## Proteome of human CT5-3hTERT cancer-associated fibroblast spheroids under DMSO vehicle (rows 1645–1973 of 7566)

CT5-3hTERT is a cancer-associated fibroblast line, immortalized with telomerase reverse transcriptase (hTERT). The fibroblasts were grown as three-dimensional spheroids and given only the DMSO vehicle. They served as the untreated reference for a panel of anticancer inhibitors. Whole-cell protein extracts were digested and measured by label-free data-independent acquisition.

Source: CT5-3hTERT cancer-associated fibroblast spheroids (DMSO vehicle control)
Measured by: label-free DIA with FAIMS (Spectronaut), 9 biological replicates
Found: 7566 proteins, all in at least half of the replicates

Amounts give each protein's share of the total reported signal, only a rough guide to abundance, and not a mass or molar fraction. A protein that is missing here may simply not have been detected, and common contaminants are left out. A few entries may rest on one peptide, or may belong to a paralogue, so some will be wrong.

Golgi reassembly-stacking protein 2 (GORASP2); 76 ppm
Sec1 family domain-containing protein 1 (SCFD1); 76 ppm
Retinol dehydrogenase 10 (RDH10); 76 ppm
Sorting nexin-27 (SNX27); 76 ppm
N-acetylneuraminate-9-phosphate synthase (NANS); 76 ppm
WASH complex subunit 4 (WASHC4); 76 ppm
Dedicator of cytokinesis protein 7 (DOCK7); 76 ppm
Large ribosomal subunit protein uL13m (MRPL13); 76 ppm
Protein CDV3 homolog (CDV3); 76 ppm
Aflatoxin B1 aldehyde reductase member 2 (AKR7A2); 76 ppm
Quinone oxidoreductase (CRYZ); 76 ppm
Ribonucleases P/MRP protein subunit POP1 (POP1); 76 ppm
Peptidyl-prolyl cis-trans isomerase FKBP7 (FKBP7); 76 ppm
Guanine nucleotide-binding protein G(i) subunit alpha-3 (GNAI3); 76 ppm
Signal transducer and activator of transcription 6 (STAT6); 76 ppm
Calpastatin (CAST); 75 ppm
Bcl-2-associated transcription factor 1 (BCLAF1); 75 ppm
Transmembrane protein 132A (TMEM132A); 75 ppm
GDP-fucose protein O-fucosyltransferase 1 (POFUT1); 75 ppm
Tropomyosin beta chain (TPM2); 75 ppm
Importin-4 (IPO4); 75 ppm
CCHC-type zinc finger nucleic acid binding protein (CNBP); 75 ppm
Translocation protein SEC62 (SEC62); 75 ppm
Endophilin-B1 (SH3GLB1); 75 ppm
Endoglin (ENG); 75 ppm
Exosome RNA helicase MTR4 (MTREX); 75 ppm
Protein wntless homolog (WLS); 75 ppm
Peroxisomal acyl-coenzyme A oxidase 1 (ACOX1); 75 ppm
Prefoldin subunit 3 (VBP1); 75 ppm
Serine/threonine-protein phosphatase 2A 55 kDa regulatory subunit B alpha isoform (PPP2R2A); 75 ppm
Transmembrane protein 50A (TMEM50A); 75 ppm
Casein kinase II subunit beta (CSNK2B); 75 ppm
Choline-phosphate cytidylyltransferase A (PCYT1A); 75 ppm
Protein lin-7 homolog C (LIN7C); 75 ppm
Protein unc-45 homolog A (UNC45A); 75 ppm
Putative protein-lysine deacylase ABHD14B (ABHD14B); 75 ppm
Plasminogen activator inhibitor 1 (SERPINE1); 74 ppm
COP9 signalosome complex subunit 3 (COPS3); 74 ppm
5'-AMP-activated protein kinase subunit gamma-1 (PRKAG1); 74 ppm
Copine-8 (CPNE8); 74 ppm
Alpha-synuclein (SNCA); 74 ppm
ATP synthase F(0) complex subunit a (MT-ATP6); 74 ppm
Small ribosomal subunit protein mS22 (MRPS22); 74 ppm
Vacuolar protein sorting-associated protein 4B (VPS4B); 74 ppm
Peptidyl-prolyl cis-trans isomerase NIMA-interacting 4 (PIN4); 74 ppm
Phospholipid scramblase 1 (PLSCR1); 74 ppm
Calcium-binding protein 39 (CAB39); 74 ppm
Ubiquitin-like modifier-activating enzyme 6 (UBA6); 74 ppm
Structural maintenance of chromosomes flexible hinge domain-containing protein 1 (SMCHD1); 74 ppm
Tubulin gamma-1 chain (TUBG1); 74 ppm
Transforming protein RhoA (RHOA); 74 ppm
Major facilitator superfamily domain-containing protein 10 (MFSD10); 74 ppm
Tetratricopeptide repeat protein 1 (TTC1); 73 ppm
Acyl-protein thioesterase 2 (LYPLA2); 73 ppm
Lysosomal thioesterase PPT2 (PPT2); 73 ppm
Exosome complex exonuclease RRP44 (DIS3); 73 ppm
Kinesin light chain 4 (KLC4); 73 ppm
S-methyl-5'-thioadenosine phosphorylase (MTAP); 73 ppm
Profilin-2 (PFN2); 73 ppm
Protein RRP5 homolog (PDCD11); 73 ppm
MOB kinase activator 1B (MOB1B); 73 ppm
Heterogeneous nuclear ribonucleoprotein A/B (HNRNPAB); 73 ppm
DCN1-like protein 1 (DCUN1D1); 73 ppm
DnaJ homolog subfamily C member 3 (DNAJC3); 73 ppm
TBC1 domain family member 15 (TBC1D15); 73 ppm
Arginine and glutamate-rich protein 1 (ARGLU1); 73 ppm
Signal recognition particle receptor subunit alpha (SRPRA); 73 ppm
Mitogen-activated protein kinase 3 (MAPK3); 73 ppm
H/ACA ribonucleoprotein complex subunit 3 (NOP10); 73 ppm
GTP-binding protein 4 (GTPBP4); 73 ppm
Translocating chain-associated membrane protein 1 (TRAM1); 72 ppm
Growth hormone-inducible transmembrane protein (GHITM); 72 ppm
N-alpha-acetyltransferase 80 (NAA80); 72 ppm
Partner of Y14 and mago (PYM1); 72 ppm
Large ribosomal subunit protein mL66 (MRPS18A); 72 ppm
Calcium uniporter protein, mitochondrial (MCU); 72 ppm
Cadherin-11 (CDH11); 72 ppm
Sister chromatid cohesion protein PDS5 homolog B (PDS5B); 72 ppm
Acyl-CoA synthetase short-chain family member 3, mitochondrial (ACSS3); 72 ppm
Nucleobindin-2 (NUCB2); 72 ppm
BUB3-interacting and GLEBS motif-containing protein ZNF207 (ZNF207); 72 ppm
Cytosolic purine 5'-nucleotidase (NT5C2); 72 ppm
NADH-ubiquinone oxidoreductase chain 1 (MT-ND1); 72 ppm
1-phosphatidylinositol 4,5-bisphosphate phosphodiesterase delta-3 (PLCD3); 71 ppm
U4/U6 small nuclear ribonucleoprotein Prp3 (PRPF3); 71 ppm
Cysteine and glycine-rich protein 1 (CSRP1); 71 ppm
Multiple inositol polyphosphate phosphatase 1 (MINPP1); 71 ppm
Dipeptidyl peptidase 9 (DPP9); 71 ppm
LisH domain-containing protein ARMC9 (ARMC9); 71 ppm
Putative WAS protein family homolog 3 (WASH3P/WASH2P); 71 ppm
Small ribosomal subunit protein mS31 (MRPS31); 71 ppm
Collagen alpha-1(IV) chain (COL4A1); 71 ppm
Syntenin-1 (SDCBP); 71 ppm
Density-regulated protein (DENR); 71 ppm
Splicing factor 3A subunit 2 (SF3A2); 71 ppm
taurus) similar to C4b-binding protein alpha chain (ENSEMBL:ENSBTAP00000034412); 70 ppm
BTB/POZ domain-containing protein KCTD12 (KCTD12); 70 ppm
Transmembrane protein 230 (TMEM230); 70 ppm
Pyruvate dehydrogenase phosphatase regulatory subunit, mitochondrial (PDPR); 70 ppm
Phosphoenolpyruvate carboxykinase [GTP], mitochondrial (PCK2); 70 ppm
Methylcrotonoyl-CoA carboxylase beta chain, mitochondrial (MCCC2); 70 ppm
Elongin-B (ELOB); 70 ppm
Malectin (MLEC); 70 ppm
Protein kinase C and casein kinase substrate in neurons protein 2 (PACSIN2); 70 ppm
Desmoplakin (DSP); 70 ppm
Thioredoxin-related transmembrane protein 4 (TMX4); 70 ppm
Thyroid hormone receptor-associated protein 3 (THRAP3); 70 ppm
Cysteine and histidine-rich domain-containing protein 1 (CHORDC1); 70 ppm
UDP-glucose 4-epimerase (GALE); 70 ppm
N-alpha-acetyltransferase 10 (NAA10); 70 ppm
Large ribosomal subunit protein mL44 (MRPL44); 70 ppm
PDZ and LIM domain protein 3 (PDLIM3); 70 ppm
Large ribosomal subunit protein mL45 (MRPL45); 69 ppm
Protein flightless-1 homolog (FLII); 69 ppm
Dynein light chain 1, cytoplasmic (DYNLL1); 69 ppm
Protein YIF1A (YIF1A); 69 ppm
CDP-diacylglycerol--inositol 3-phosphatidyltransferase (CDIPT); 69 ppm
PDZ domain-containing protein GIPC1 (GIPC1); 69 ppm
High mobility group protein HMGI-C (HMGA2); 69 ppm
Protein FMC1 homolog (FMC1); 69 ppm
Enoyl-CoA delta isomerase 1, mitochondrial (ECI1); 69 ppm
V-type proton ATPase subunit d 1 (ATP6V0D1); 69 ppm
Calcium homeostasis endoplasmic reticulum protein (CHERP); 69 ppm
Frizzled-7 (FZD7); 69 ppm
3-ketoacyl-CoA thiolase, peroxisomal (ACAA1); 69 ppm
Endoplasmic reticulum-Golgi intermediate compartment protein 3 (ERGIC3); 69 ppm
3-hydroxyisobutyrate dehydrogenase, mitochondrial (HIBADH); 69 ppm
DNA-directed RNA polymerase II subunit RPB1 (POLR2A); 68 ppm
Acyl-CoA 6-desaturase (FADS2); 68 ppm
Coiled-coil domain-containing protein 6 (CCDC6); 68 ppm
Ubiquitin-conjugating enzyme E2 K (UBE2K); 68 ppm
Peripheral plasma membrane protein CASK (CASK); 68 ppm
Large ribosomal subunit protein mL41 (MRPL41); 68 ppm
Sorbitol dehydrogenase (SORD); 68 ppm
Peptidyl-prolyl cis-trans isomerase FKBP8 (FKBP8); 68 ppm
Sigma non-opioid intracellular receptor 1 (SIGMAR1); 68 ppm
Pituitary tumor-transforming gene 1 protein-interacting protein (PTTG1IP); 68 ppm
COP9 signalosome complex subunit 4 (COPS4); 68 ppm
Golgi-specific brefeldin A-resistance guanine nucleotide exchange factor 1 (GBF1); 68 ppm
Cyclic GMP-AMP phosphodiesterase SMPDL3A (SMPDL3A); 68 ppm
Ras-related protein Rab-9A (RAB9A); 68 ppm
Rho guanine nucleotide exchange factor 1 (ARHGEF1); 68 ppm
Protein phosphatase 1G (PPM1G); 68 ppm
U2 small nuclear ribonucleoprotein B'' (SNRPB2); 67 ppm
WD40 repeat-containing protein SMU1 (SMU1); 67 ppm
Guanylate-binding protein 1 (GBP1); 67 ppm
Oxysterol-binding protein-related protein 8 (OSBPL8); 67 ppm
Aldehyde dehydrogenase family 16 member A1 (ALDH16A1); 67 ppm
Alpha-soluble NSF attachment protein (NAPA); 67 ppm
Bifunctional 3'-phosphoadenosine 5'-phosphosulfate synthase 1 (PAPSS1); 67 ppm
All-trans-retinol dehydrogenase [NAD(+)] ADH7 (ADH7); 67 ppm
EF-hand domain-containing protein D2 (EFHD2); 67 ppm
Glutamate--cysteine ligase catalytic subunit (GCLC); 67 ppm
Di-N-acetylchitobiase (CTBS); 67 ppm
Small ribosomal subunit protein uS7m (MRPS7); 67 ppm
Nitric oxide synthase, inducible (NOS2); 67 ppm
MICOS complex subunit MIC27 (APOOL); 67 ppm
Probable N-acetyltransferase 14 (NAT14); 67 ppm
Methyl-CpG-binding protein 2 (MECP2); 67 ppm
SPRY domain-containing protein 4 (SPRYD4); 67 ppm
Translation machinery-associated protein 7 (TMA7); 67 ppm
Synaptophysin-like protein 1 (SYPL1); 67 ppm
NF-kappa-B essential modulator (IKBKG); 67 ppm
Collagen alpha-1(XII) chain (COL12A1); 67 ppm
Large ribosomal subunit protein uL18m (MRPL18); 66 ppm
Pyruvate dehydrogenase protein X component, mitochondrial (PDHX); 66 ppm
NADH dehydrogenase [ubiquinone] flavoprotein 2, mitochondrial (NDUFV2); 66 ppm
Polymerase delta-interacting protein 2 (POLDIP2); 66 ppm
Transducin beta-like protein 2 (TBL2); 66 ppm
Optineurin (OPTN); 66 ppm
Pyridoxine-5'-phosphate oxidase (PNPO); 66 ppm
Dual specificity mitogen-activated protein kinase kinase 2 (MAP2K2); 66 ppm
Acetyl-coenzyme A synthetase, cytoplasmic (ACSS2); 66 ppm
Carboxypeptidase D (CPD); 66 ppm
Tyrosine-protein phosphatase non-receptor type 23 (PTPN23); 66 ppm
Cold-inducible RNA-binding protein (CIRBP); 66 ppm
Myosin phosphatase Rho-interacting protein (MPRIP); 66 ppm
Syntaxin-binding protein 1 (STXBP1); 66 ppm
Ribosome biogenesis protein WDR12 (WDR12); 66 ppm
N-terminal kinase-like protein (SCYL1); 66 ppm
RNA binding protein fox-1 homolog 2 (RBFOX2); 65 ppm
Nuclear pore complex protein Nup214 (NUP214); 65 ppm
Serine/arginine-rich splicing factor 5 (SRSF5); 65 ppm
Glutamine amidotransferase-like class 1 domain-containing protein 3, mitochondrial (GATD3); 65 ppm
DnaJ homolog subfamily C member 13 (DNAJC13); 65 ppm
Charged multivesicular body protein 2a (CHMP2A); 65 ppm
Tyrosine--tRNA ligase, mitochondrial (YARS2); 65 ppm
Adenosylhomocysteinase 3 (AHCYL2); 65 ppm
CYFIP-related Rac1 interactor B (CYRIB); 65 ppm
Pescadillo homolog (PES1); 65 ppm
Cysteine desulfurase (NFS1); 65 ppm
NADH dehydrogenase [ubiquinone] 1 alpha subcomplex subunit 8 (NDUFA8); 65 ppm
Apolipoprotein L2 (APOL2); 65 ppm
Alpha-N-acetylgalactosaminidase (NAGA); 65 ppm
Ferrochelatase, mitochondrial (FECH); 65 ppm
Transmembrane emp24 domain-containing protein 1 (TMED1); 65 ppm
2',5'-phosphodiesterase 12 (PDE12); 65 ppm
Protein FAM162A (FAM162A); 65 ppm
Transmembrane protein 126A (TMEM126A); 65 ppm
Rho-associated protein kinase 2 (ROCK2); 65 ppm
Aldo-keto reductase family 1 member C2 (AKR1C2); 65 ppm
Galactokinase (GALK1); 65 ppm
Fibroleukin (FGL2); 65 ppm
CD9 antigen (CD9); 65 ppm
NADH dehydrogenase [ubiquinone] iron-sulfur protein 3, mitochondrial (NDUFS3); 65 ppm
Small ribosomal subunit protein bS1m (MRPS28); 65 ppm
V-type proton ATPase subunit G 1 (ATP6V1G1); 64 ppm
Syntaxin-4 (STX4); 64 ppm
Ubiquitin-fold modifier 1 (UFM1); 64 ppm
Calcium load-activated calcium channel (TMCO1); 64 ppm
Plexin-B2 (PLXNB2); 64 ppm
DnaJ homolog subfamily C member 10 (DNAJC10); 64 ppm
Ubiquitin-conjugating enzyme E2 D1 (UBE2D1/UBE2D4); 64 ppm
Lysophosphatidylserine lipase ABHD12 (ABHD12); 64 ppm
Transmembrane protein 70, mitochondrial (TMEM70); 64 ppm
U4/U6.U5 tri-snRNP-associated protein 1 (SART1); 64 ppm
ADP-ribosylation factor GTPase-activating protein 3 (ARFGAP3); 64 ppm
Histone-binding protein RBBP7 (RBBP7); 64 ppm
Cyclin-dependent kinase 11B (CDK11B); 64 ppm
Acyl-coenzyme A diphosphatase NUDT19 (NUDT19); 64 ppm
Ankycorbin (RAI14); 63 ppm
Telomerase reverse transcriptase (TERT); 63 ppm
Small ribosomal subunit protein mS27 (MRPS27); 63 ppm
Beta-mannosidase (MANBA); 63 ppm
KIF-binding protein (KIFBP); 63 ppm
Zinc finger CCCH-type antiviral protein 1 (ZC3HAV1); 63 ppm
Deoxyribonuclease-2-alpha (DNASE2); 63 ppm
Trafficking protein particle complex subunit 5 (TRAPPC5); 63 ppm
Rho-related GTP-binding protein RhoG (RHOG); 63 ppm
ATP-dependent RNA helicase DDX50 (DDX50); 63 ppm
STE20-like serine/threonine-protein kinase (SLK); 62 ppm
All-trans-retinol 13,14-reductase (RETSAT); 62 ppm
Protein phosphatase methylesterase 1 (PPME1); 62 ppm
Coiled-coil-helix-coiled-coil-helix domain-containing protein 2 (CHCHD2); 62 ppm
General transcription factor IIF subunit 1 (GTF2F1); 62 ppm
Transcription factor BTF3 (BTF3); 62 ppm
Solute carrier family 67 member A1 (SLC67A1); 62 ppm
Signal peptide peptidase-like 2A (SPPL2A); 62 ppm
Eukaryotic initiation factor 4A-II (EIF4A2); 62 ppm
Nucleoporin Nup37 (NUP37); 62 ppm
Calcium-independent phospholipase A2-gamma (PNPLA8); 62 ppm
Immunity-related GTPase family Q protein (IRGQ); 62 ppm
Propionyl-CoA carboxylase alpha chain, mitochondrial (PCCA); 62 ppm
CDGSH iron-sulfur domain-containing protein 1 (CISD1); 62 ppm
Bifunctional polynucleotide phosphatase/kinase (PNKP); 62 ppm
Translocation protein SEC63 homolog (SEC63); 62 ppm
Eukaryotic translation initiation factor 3 subunit M (EIF3M); 62 ppm
Vacuolar protein sorting-associated protein 4A (VPS4A); 62 ppm
Golgi resident protein GCP60 (ACBD3); 62 ppm
Mitochondrial 10-formyltetrahydrofolate dehydrogenase (ALDH1L2); 62 ppm
Importin subunit alpha-4 (KPNA3); 62 ppm
Serine/threonine-protein kinase 24 (STK24); 62 ppm
Signal transducer and activator of transcription 2 (STAT2); 61 ppm
Coatomer subunit epsilon (COPE); 61 ppm
Pumilio homolog 1 (PUM1); 61 ppm
Ubiquitin-like modifier-activating enzyme ATG7 (ATG7); 61 ppm
Protein canopy homolog 2 (CNPY2); 61 ppm
Junction plakoglobin (JUP); 61 ppm
CUGBP Elav-like family member 1 (CELF1); 61 ppm
Cytoskeleton-associated protein 5 (CKAP5); 61 ppm
SWI/SNF-related matrix-associated actin-dependent regulator of chromatin subfamily A member 2 (SMARCA2); 61 ppm
Gem-associated protein 8 (GEMIN8); 61 ppm
GTPase-activating protein and VPS9 domain-containing protein 1 (GAPVD1); 61 ppm
Spermine synthase (SMS); 61 ppm
CAP-Gly domain-containing linker protein 1 (CLIP1); 61 ppm
Trans-Golgi network integral membrane protein 2 (TGOLN2); 60 ppm
Tyrosine-protein phosphatase non-receptor type 12 (PTPN12); 60 ppm
Transmembrane protein 11, mitochondrial (TMEM11); 60 ppm
Methionine aminopeptidase 1 (METAP1); 60 ppm
11-beta-hydroxysteroid dehydrogenase 1 (HSD11B1); 60 ppm
Dimethyladenosine transferase 1, mitochondrial (TFB1M); 60 ppm
Echinoderm microtubule-associated protein-like 2 (EML2); 60 ppm
Ras-related protein Rab-32 (RAB32); 60 ppm
CB1 cannabinoid receptor-interacting protein 1 (CNRIP1); 60 ppm
Delta(24)-sterol reductase (DHCR24); 60 ppm
Protein FAM3C (FAM3C); 60 ppm
Ras-related protein Rap-2c (RAP2C); 60 ppm
Monofunctional C1-tetrahydrofolate synthase, mitochondrial (MTHFD1L); 60 ppm
Vacuolar protein sorting-associated protein 16 homolog (VPS16); 60 ppm
Histone-arginine methyltransferase CARM1 (CARM1); 60 ppm
Collagen alpha-1(VIII) chain (COL8A1); 60 ppm
Neurolysin, mitochondrial (NLN); 60 ppm
Endoplasmic reticulum transmembrane helix translocase (ATP13A1); 59 ppm
Protein transport protein Sec24B (SEC24B); 59 ppm
Protein numb homolog (NUMB); 59 ppm
STE20/SPS1-related proline-alanine-rich protein kinase (STK39); 59 ppm
Phospholipase A-2-activating protein (PLAA); 59 ppm
Putative RNA-binding protein Luc7-like 2 (LUC7L2); 59 ppm
Serine/arginine-rich splicing factor 11 (SRSF11); 59 ppm
Liprin-beta-1 (PPFIBP1); 59 ppm
Protein Red (IK); 59 ppm
Syntaxin-5 (STX5); 59 ppm
Schlafen family member 5 (SLFN5); 59 ppm
Serine/threonine-protein kinase OSR1 (OXSR1); 59 ppm
Tensin-3 (TNS3); 59 ppm
Protein phosphatase 1A (PPM1A); 59 ppm
Ribosome biogenesis protein BOP1 (BOP1); 59 ppm
Nuclear pore complex protein Nup153 (NUP153); 59 ppm
NEDD8-activating enzyme E1 catalytic subunit (UBA3); 58 ppm
Core-binding factor subunit beta (CBFB); 58 ppm
Casein kinase II subunit alpha' (CSNK2A2); 58 ppm
Charged multivesicular body protein 1a (CHMP1A); 58 ppm
CCA tRNA nucleotidyltransferase 1, mitochondrial (TRNT1); 58 ppm
Pumilio homolog 3 (PUM3); 58 ppm
Golgi-resident adenosine 3',5'-bisphosphate 3'-phosphatase (BPNT2); 58 ppm
ATP-dependent RNA helicase DHX8 (DHX8); 58 ppm
Exosome complex component MTR3 (EXOSC6); 58 ppm
Ubiquitin carboxyl-terminal hydrolase 15 (USP15); 58 ppm
Cathepsin K (CTSK); 58 ppm
Ribonucleoprotein PTB-binding 1 (RAVER1); 58 ppm
Protein SCO2 homolog, mitochondrial (SCO2); 58 ppm
Importin-9 (IPO9); 58 ppm
cAMP-dependent protein kinase catalytic subunit alpha (PRKACA); 58 ppm
Chaperone Ric-8A (RIC8A); 58 ppm
Adapter SH3BGRL (SH3BGRL); 58 ppm
Protein unc-80 homolog (UNC80); 58 ppm
Alpha-parvin (PARVA); 58 ppm
Phosphatidylserine lipase ABHD16A (ABHD16A); 57 ppm
Zinc finger protein 706 (ZNF706); 57 ppm
Low molecular weight phosphotyrosine protein phosphatase (ACP1); 57 ppm
Large ribosomal subunit protein uL3m (MRPL3); 57 ppm
Alkyldihydroxyacetonephosphate synthase, peroxisomal (AGPS); 57 ppm
U6 snRNA-associated Sm-like protein LSm4 (LSM4); 57 ppm
Succinyl-CoA:3-ketoacid coenzyme A transferase 1, mitochondrial (OXCT1); 57 ppm
L-xylulose reductase (DCXR); 57 ppm
Ubiquitin-fold modifier-conjugating enzyme 1 (UFC1); 57 ppm
Ribosomal protein S6 kinase alpha-3 (RPS6KA3); 57 ppm
Inner nuclear membrane protein Man1 (LEMD3); 57 ppm
Immunoglobulin-binding protein 1 (IGBP1); 57 ppm